== RABGGTB – Geranylgeranyl transferase type-2 subunit beta in Chlorocebus sabaeus ==

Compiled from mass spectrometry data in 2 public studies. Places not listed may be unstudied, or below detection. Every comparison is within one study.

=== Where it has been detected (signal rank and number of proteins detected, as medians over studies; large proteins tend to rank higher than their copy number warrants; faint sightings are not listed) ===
Vero E6 cells (Chlorocebus sabaeus with Severe acute respiratory syndrome coronavirus 2) | rank 2200 of 6100 (1 study)
COS-7 cells | rank 3100 of 7900 (1 study)
Vero E6 cells | rank 2700 of 6100 (1 study)